## SP_1802 (Alkaline shock response membrane anchor protein AmaP) in Streptococcus pneumoniae [sp_1802]

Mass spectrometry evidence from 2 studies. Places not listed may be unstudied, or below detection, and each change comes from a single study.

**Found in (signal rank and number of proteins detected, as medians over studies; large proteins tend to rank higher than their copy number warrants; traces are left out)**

cultured cells	rank 530 of 1100 (2 studies, 420 to 630)

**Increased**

Streptococcus pneumoniae strain BHN100 cultured to exponential phase; in vivo-mimicking metal medium (IVM-CDM) vs standard CDM: 1.5× (n=3)
Streptococcus pneumoniae strain BHN418 cultured to exponential phase; in vivo-mimicking metal medium (IVM-CDM) vs standard CDM: 1.9× (n=3)